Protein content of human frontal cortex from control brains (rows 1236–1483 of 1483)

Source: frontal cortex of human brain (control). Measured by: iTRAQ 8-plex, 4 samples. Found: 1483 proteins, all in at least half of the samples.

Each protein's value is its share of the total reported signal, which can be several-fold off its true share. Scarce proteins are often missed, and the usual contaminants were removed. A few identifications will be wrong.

1236. VPS11 – Vacuolar protein sorting-associated protein 11 homolog | 32 ppm
1237. EIF3F – Eukaryotic translation initiation factor 3 subunit F | 32 ppm
1238. MPI – Mannose-6-phosphate isomerase | 32 ppm
1239. BDH1 – D-beta-hydroxybutyrate dehydrogenase, mitochondrial | 31 ppm
1240. PFDN2 – Prefoldin subunit 2 | 31 ppm
1241. ACTR1B – Beta-centractin | 31 ppm
1242. NIF3L1 – NIF3-like protein 1 | 31 ppm
1243. SLK – STE20-like serine/threonine-protein kinase | 31 ppm
1244. UBE2O – (E3-independent) E2 ubiquitin-conjugating enzyme | 31 ppm
1245. PDHX – Pyruvate dehydrogenase protein X component, mitochondrial | 31 ppm
1246. PFDN4 – Prefoldin subunit 4 | 30 ppm
1247. AGRN – Agrin | 30 ppm
1248. RARS1 – Arginine--tRNA ligase, cytoplasmic | 30 ppm
1249. TIMM44 – Mitochondrial import inner membrane translocase subunit TIM44 | 30 ppm
1250. DMXL1 – DmX-like protein 1 | 30 ppm
1251. SEC24B – Protein transport protein Sec24B | 30 ppm
1252. DNAJB6 – DnaJ homolog subfamily B member 6 | 29 ppm
1253. MAP6D1 – MAP6 domain-containing protein 1 | 29 ppm
1254. CARNS1 – Carnosine synthase 1 | 29 ppm
1255. NHERF2 – Na(+)/H(+) exchange regulatory cofactor NHE-RF2 | 29 ppm
1256. PC – Pyruvate carboxylase, mitochondrial | 29 ppm
1257. HINT2 – Adenosine 5'-monophosphoramidase HINT2 | 29 ppm
1258. PSMB4 – Proteasome subunit beta type-4 | 29 ppm
1259. AIMP2 – Aminoacyl tRNA synthase complex-interacting multifunctional protein 2 | 28 ppm
1260. AGT – Angiotensinogen | 28 ppm
1261. RASGRF2/RASGRF1 – Ras-specific guanine nucleotide-releasing factor 2 | 28 ppm
1262. DNAJC11 – DnaJ homolog subfamily C member 11 | 28 ppm
1263. NAGK – N-acetyl-D-glucosamine kinase | 28 ppm
1264. SNX4 – Sorting nexin-4 | 28 ppm
1265. SRSF9 – Serine/arginine-rich splicing factor 9 | 28 ppm
1266. UBQLN2/UBQLN1 – Ubiquilin-2 | 28 ppm
1267. TSNAX – Translin-associated protein X | 28 ppm
1268. GSK3A – Glycogen synthase kinase-3 alpha | 27 ppm
1269. GMPPA – Mannose-1-phosphate guanylyltransferase regulatory subunit alpha | 27 ppm
1270. GAD2 – Glutamate decarboxylase 2 | 27 ppm
1271. KCNA6/KCNA1/KCNA2/… – Potassium voltage-gated channel subfamily A member 6 | 27 ppm
1272. PACS2 – Phosphofurin acidic cluster sorting protein 2 | 27 ppm
1273. IQGAP1 – Ras GTPase-activating-like protein IQGAP1 | 27 ppm
1274. DCTN4 – Dynactin subunit 4 | 27 ppm
1275. ARHGEF2 – Rho guanine nucleotide exchange factor 2 | 27 ppm
1276. HUWE1 – E3 ubiquitin-protein ligase HUWE1 | 27 ppm
1277. RBMXL1/RBMX – RNA binding motif protein, X-linked-like-1 | 26 ppm
1278. CSDE1 – Cold shock domain-containing protein E1 | 26 ppm
1279. AKAP5 – A-kinase anchor protein 5 | 26 ppm
1280. ATRX – Transcriptional regulator ATRX | 26 ppm
1281. PTGR1 – Prostaglandin reductase 1 | 26 ppm
1282. RPS21 – Small ribosomal subunit protein eS21 | 26 ppm
1283. CDS2 – Phosphatidate cytidylyltransferase 2 | 26 ppm
1284. SGIP1 – SH3-containing GRB2-like protein 3-interacting protein 1 | 26 ppm
1285. NPTX1 – Neuronal pentraxin-1 | 26 ppm
1286. TJP2 – Tight junction protein 2 | 25 ppm
1287. CCDC6 – Coiled-coil domain-containing protein 6 | 25 ppm
1288. TRIM28 – Transcription intermediary factor 1-beta | 25 ppm
1289. HIBCH – 3-hydroxyisobutyryl-CoA hydrolase, mitochondrial | 25 ppm
1290. TRAP1 – Heat shock protein 75 kDa, mitochondrial | 25 ppm
1291. ATXN10 – Ataxin-10 | 25 ppm
1292. ERC2/ERC1 – ERC protein 2 | 25 ppm
1293. MICAL2/MICAL3 – [F-actin]-monooxygenase MICAL2 | 25 ppm
1294. APOA2 – Apolipoprotein A-II | 25 ppm
1295. WDR44 – WD repeat-containing protein 44 | 25 ppm
1296. SORBS1 – Sorbin and SH3 domain-containing protein 1 | 25 ppm
1297. SLC6A17 – Sodium-dependent neutral amino acid transporter SLC6A17 | 25 ppm
1298. UBR4 – E3 ubiquitin-protein ligase UBR4 | 24 ppm
1299. CAT – Catalase | 24 ppm
1300. VGF – Neurosecretory protein VGF | 24 ppm
1301. PSD – PH and SEC7 domain-containing protein 1 | 24 ppm
1302. NIT2 – Omega-amidase NIT2 | 24 ppm
1303. NTMT1 – N-terminal Xaa-Pro-Lys N-methyltransferase 1 | 24 ppm
1304. UNC13A – Protein unc-13 homolog A | 24 ppm
1305. AP3M2/AP3M1 – AP-3 complex subunit mu-2 | 24 ppm
1306. RAB1B/RAB1C – Ras-related protein Rab-1B | 23 ppm
1307. RPS11 – Small ribosomal subunit protein uS17 | 23 ppm
1308. SRGAP3 – SLIT-ROBO Rho GTPase-activating protein 3 | 23 ppm
1309. AIMP1 – Aminoacyl tRNA synthase complex-interacting multifunctional protein 1 | 23 ppm
1310. PRKAR1B – cAMP-dependent protein kinase type I-beta regulatory subunit | 23 ppm
1311. BCKDHA – 2-oxoisovalerate dehydrogenase subunit alpha, mitochondrial | 23 ppm
1312. PPP1R9B – Neurabin-2 | 23 ppm
1313. CBFB – Core-binding factor subunit beta | 22 ppm
1314. KIFAP3 – Kinesin-associated protein 3 | 22 ppm
1315. LCP1 – Plastin-2 | 22 ppm
1316. ACADS – Short-chain specific acyl-CoA dehydrogenase, mitochondrial | 22 ppm
1317. HLA-A – HLA class I histocompatibility antigen, A alpha chain | 22 ppm
1318. ABLIM2 – Actin-binding LIM protein 2 | 22 ppm
1319. CST3 – Cystatin-C | 22 ppm
1320. TARS1 – Threonine--tRNA ligase 1, cytoplasmic | 22 ppm
1321. NUDCD3 – NudC domain-containing protein 3 | 22 ppm
1322. APOO – MICOS complex subunit MIC26 | 22 ppm
1323. CAPN2 – Calpain-2 catalytic subunit | 22 ppm
1324. DIRAS2 – GTP-binding protein Di-Ras2 | 22 ppm
1325. RFTN1 – Raftlin | 22 ppm
1326. BPNT1 – 3'(2'),5'-bisphosphate nucleotidase 1 | 22 ppm
1327. BLVRA – Biliverdin reductase A | 22 ppm
1328. BUD13 – BUD13 homolog | 22 ppm
1329. PSMD1 – 26S proteasome non-ATPase regulatory subunit 1 | 22 ppm
1330. MCCC1 – Methylcrotonoyl-CoA carboxylase subunit alpha, mitochondrial | 22 ppm
1331. AIFM1 – Apoptosis-inducing factor 1, mitochondrial | 21 ppm
1332. DST – Dystonin | 21 ppm
1333. RAPGEF2 – Rap guanine nucleotide exchange factor 2 | 21 ppm
1334. FAM98B – Protein FAM98B | 21 ppm
1335. PRNP – Major prion protein | 20 ppm
1336. DPY30 – Protein dpy-30 homolog | 20 ppm
1337. ERMN – Ermin | 20 ppm
1338. EIF3E – Eukaryotic translation initiation factor 3 subunit E | 20 ppm
1339. PANK4 – 4'-phosphopantetheine phosphatase | 20 ppm
1340. SPARCL1 – SPARC-like protein 1 | 20 ppm
1341. EXOC5 – Exocyst complex component 5 | 20 ppm
1342. DDAH2 – Putative hydrolase DDAH2 | 20 ppm
1343. G3BP2 – Ras GTPase-activating protein-binding protein 2 | 19 ppm
1344. FAH – Fumarylacetoacetase | 19 ppm
1345. SHANK2 – SH3 and multiple ankyrin repeat domains protein 2 | 19 ppm
1346. PBXIP1 – Pre-B-cell leukemia transcription factor-interacting protein 1 | 19 ppm
1347. AHNAK2 – Protein AHNAK2 | 19 ppm
1348. IVD – Isovaleryl-CoA dehydrogenase, mitochondrial | 19 ppm
1349. CIT – Citron Rho-interacting kinase | 19 ppm
1350. MARS1 – Methionine--tRNA ligase, cytoplasmic | 19 ppm
1351. TOM1 – Target of Myb1 membrane trafficking protein | 19 ppm
1352. PLCL1 – Inactive phospholipase C-like protein 1 | 19 ppm
1353. GTF2I – General transcription factor II-I | 19 ppm
1354. LYPLA2 – Acyl-protein thioesterase 2 | 19 ppm
1355. RPS6KA2 – Ribosomal protein S6 kinase alpha-2 | 19 ppm
1356. BABAM1 – BRISC and BRCA1-A complex member 1 | 18 ppm
1357. LZTFL1 – Leucine zipper transcription factor-like protein 1 | 18 ppm
1358. SERPINC1 – Antithrombin-III | 18 ppm
1359. IGHM – Immunoglobulin heavy constant mu | 18 ppm
1360. ATG4B – Cysteine protease ATG4B | 18 ppm
1361. RPS9 – Small ribosomal subunit protein uS4 | 18 ppm
1362. STK38L – Serine/threonine-protein kinase 38-like | 18 ppm
1363. IARS2 – Isoleucine--tRNA ligase, mitochondrial | 18 ppm
1364. LRPPRC – Leucine-rich PPR motif-containing protein, mitochondrial | 18 ppm
1365. RAB11FIP5 – Rab11 family-interacting protein 5 | 18 ppm
1366. PPP2R5E – Serine/threonine-protein phosphatase 2A 56 kDa regulatory subunit epsilon isoform | 18 ppm
1367. DYNC1LI1 – Cytoplasmic dynein 1 light intermediate chain 1 | 18 ppm
1368. PTK2B – Protein-tyrosine kinase 2-beta | 17 ppm
1369. SRSF7 – Serine/arginine-rich splicing factor 7 | 17 ppm
1370. PRKCB – Protein kinase C beta type | 17 ppm
1371. ADGRL3 – Latrophilin-3 | 17 ppm
1372. CALB2 – Calretinin | 17 ppm
1373. APRT – Adenine phosphoribosyltransferase | 17 ppm
1374. DCLK2 – Serine/threonine-protein kinase DCLK2 | 17 ppm
1375. DKK3 – Dickkopf-related protein 3 | 17 ppm
1376. NADK2 – NAD kinase 2, mitochondrial | 16 ppm
1377. PDE1B – Dual specificity calcium/calmodulin-dependent 3',5'-cyclic nucleotide phosphodiesterase 1B | 16 ppm
1378. CAVIN1 – Caveolae-associated protein 1 | 16 ppm
1379. SCCPDH – Saccharopine dehydrogenase-like oxidoreductase | 16 ppm
1380. CSE1L – Exportin-2 | 16 ppm
1381. PDAP1 – 28 kDa heat- and acid-stable phosphoprotein | 16 ppm
1382. SEC22B – Vesicle-trafficking protein SEC22b | 16 ppm
1383. PGM3 – Phosphoacetylglucosamine mutase | 16 ppm
1384. CD14 – Monocyte differentiation antigen CD14 | 16 ppm
1385. ARVCF – Splicing regulator ARVCF | 16 ppm
1386. PTPN9 – Tyrosine-protein phosphatase non-receptor type 9 | 16 ppm
1387. NRBP1 – Nuclear receptor-binding protein | 15 ppm
1388. SRRT – Serrate RNA effector molecule homolog | 15 ppm
1389. GRIPAP1 – GRIP1-associated protein 1 | 15 ppm
1390. SYNPR – Synaptoporin | 15 ppm
1391. PSMC5 – 26S proteasome regulatory subunit 8 | 15 ppm
1392. AARSD1 – Alanyl-tRNA editing protein Aarsd1 | 15 ppm
1393. AIP – AH receptor-interacting protein | 15 ppm
1394. CSNK2B – Casein kinase II subunit beta | 15 ppm
1395. HPX – Hemopexin | 15 ppm
1396. TJP1 – Tight junction protein 1 | 15 ppm
1397. MMS19 – MMS19 nucleotide excision repair protein homolog | 14 ppm
1398. SERPING1 – Plasma protease C1 inhibitor | 14 ppm
1399. FGF12 – Fibroblast growth factor 12 | 14 ppm
1400. EHD1 – EH domain-containing protein 1 | 14 ppm
1401. PCLO – Protein piccolo | 14 ppm
1402. ARHGEF11 – Rho guanine nucleotide exchange factor 11 | 14 ppm
1403. FAIM2 – Protein lifeguard 2 | 14 ppm
1404. OSBPL1A – Oxysterol-binding protein-related protein 1 | 14 ppm
1405. PDCD5 – Programmed cell death protein 5 | 14 ppm
1406. LAMP1 – Lysosome-associated membrane glycoprotein 1 | 14 ppm
1407. SEC31A – Protein transport protein Sec31A | 14 ppm
1408. SYT7 – Synaptotagmin-7 | 14 ppm
1409. UBE2K – Ubiquitin-conjugating enzyme E2 K | 13 ppm
1410. ARCN1 – Coatomer subunit delta | 13 ppm
1411. LAMA2 – Laminin subunit alpha-2 | 13 ppm
1412. ERLIN2/ERLIN1 – Erlin-2 | 13 ppm
1413. NDUFB8 – NADH dehydrogenase [ubiquinone] 1 beta subcomplex subunit 8, mitochondrial | 13 ppm
1414. NDUFA11 – NADH dehydrogenase [ubiquinone] 1 alpha subcomplex subunit 11 | 13 ppm
1415. STOML2 – Stomatin-like protein 2, mitochondrial | 13 ppm
1416. VPS53 – Vacuolar protein sorting-associated protein 53 homolog | 13 ppm
1417. UCHL5 – Ubiquitin carboxyl-terminal hydrolase isozyme L5 | 12 ppm
1418. ILK – Scaffold protein ILK | 12 ppm
1419. NEGR1 – Neuronal growth regulator 1 | 12 ppm
1420. SUB1 – Activated RNA polymerase II transcriptional coactivator p15 | 12 ppm
1421. BDH2 – Dehydrogenase/reductase SDR family member 6 | 12 ppm
1422. AHCYL2 – Adenosylhomocysteinase 3 | 12 ppm
1423. MAP7D1 – MAP7 domain-containing protein 1 | 11 ppm
1424. HSPE1-MOB4 – 10 kDa heat shock protein, mitochondrial | 11 ppm
1425. PARP1 – Poly [ADP-ribose] polymerase 1 | 11 ppm
1426. GUCY1B1 – Guanylate cyclase soluble subunit beta-1 | 11 ppm
1427. MAP2K4 – Dual specificity mitogen-activated protein kinase kinase 4 | 11 ppm
1428. PSMB6 – Proteasome subunit beta type-6 | 10 ppm
1429. WDR47 – WD repeat-containing protein 47 | 10 ppm
1430. GATM – Glycine amidinotransferase, mitochondrial | 10 ppm
1431. MARCKSL1 – MARCKS-related protein | 10 ppm
1432. TBCD – Tubulin-specific chaperone D | 10 ppm
1433. BCR – Breakpoint cluster region protein | 10 ppm
1434. SCYL1 – N-terminal kinase-like protein | 10 ppm
1435. OCIAD1 – OCIA domain-containing protein 1 | 10 ppm
1436. WNK2 – Serine/threonine-protein kinase WNK2 | 10 ppm
1437. SERBP1 – SERPINE1 mRNA-binding protein 1 | 10 ppm
1438. SH3GL1 – Endophilin-A2 | 10 ppm
1439. CARTPT – Cocaine- and amphetamine-regulated transcript protein | 10 ppm
1440. PUDP – Pseudouridine-5'-phosphatase | 10 ppm
1441. PEX5L – PEX5-related protein | 10 ppm
1442. PSMA2 – Proteasome subunit alpha type-2 | 10 ppm
1443. F13A1 – Coagulation factor XIII A chain | 10 ppm
1444. COX6A1/GATC – Cytochrome c oxidase subunit 6A1, mitochondrial | 9.7 ppm
1445. ACP1 – Low molecular weight phosphotyrosine protein phosphatase | 9.6 ppm
1446. PCBP1 – Poly(rC)-binding protein 1 | 9.1 ppm
1447. GAD1 – Glutamate decarboxylase 1 | 9 ppm
1448. PACS1 – Phosphofurin acidic cluster sorting protein 1 | 9 ppm
1449. COPS7A – COP9 signalosome complex subunit 7a | 9 ppm
1450. STRN3 – Striatin-3 | 8.9 ppm
1451. PLCXD3 – PI-PLC X domain-containing protein 3 | 8.9 ppm
1452. TRA2B – Transformer-2 protein homolog beta | 8.9 ppm
1453. GRIA2 – Glutamate receptor 2 | 8.7 ppm
1454. COPA – Coatomer subunit alpha | 8.6 ppm
1455. ABR – Active breakpoint cluster region-related protein | 8.5 ppm
1456. ATP9B/ATP9A – Probable phospholipid-transporting ATPase IIB | 8.4 ppm
1457. REPS1 – RalBP1-associated Eps domain-containing protein 1 | 8.4 ppm
1458. SAFB/SAFB2 – Scaffold attachment factor B1 | 8.3 ppm
1459. INF2 – Inverted formin-2 | 7.5 ppm
1460. ACTR10 – Actin-related protein 10 | 7.2 ppm
1461. PPA2 – Inorganic pyrophosphatase 2, mitochondrial | 7.2 ppm
1462. DBNL – Drebrin-like protein | 7 ppm
1463. STK24 – Serine/threonine-protein kinase 24 | 7 ppm
1464. XRCC6 – X-ray repair cross-complementing protein 6 | 6.9 ppm
1465. SPR – Sepiapterin reductase | 6.8 ppm
1466. EIF3C/EIF3CL – Eukaryotic translation initiation factor 3 subunit C | 6.6 ppm
1467. LAMTOR1 – Ragulator complex protein LAMTOR1 | 6.4 ppm
1468. EPS15 – Epidermal growth factor receptor substrate 15 | 6.3 ppm
1469. CTNND2 – Catenin delta-2 | 5.8 ppm
1470. IPO7 – Importin-7 | 5.8 ppm
1471. FSD1 – Fibronectin type III and SPRY domain-containing protein 1 | 5.7 ppm
1472. CACNA1B – Voltage-dependent N-type calcium channel subunit alpha-1B | 5.6 ppm
1473. DBT – Lipoamide acyltransferase component of branched-chain alpha-keto acid dehydrogenase complex, mitochondrial | 5.1 ppm
1474. EIF2S3/EIF2S3B – Eukaryotic translation initiation factor 2 subunit 3 | 4.8 ppm
1475. LGI4 – Leucine-rich repeat LGI family member 4 | 4.6 ppm
1476. CAST – Calpastatin | 4.5 ppm
1477. HIGD1A/HIGD1C – HIG1 domain family member 1A, mitochondrial | 4.4 ppm
1478. SQSTM1 – Sequestosome-1 | 4.2 ppm
1479. CLIC1 – Chloride intracellular channel protein 1 | 3.1 ppm
1480. CUL2 – Cullin-2 | 3 ppm
1481. CLINT1 – Clathrin interactor 1 | 1.6 ppm
1482. FMOD – Fibromodulin | 1.4 ppm
1483. LARP1 – La-related protein 1 | 1.2 ppm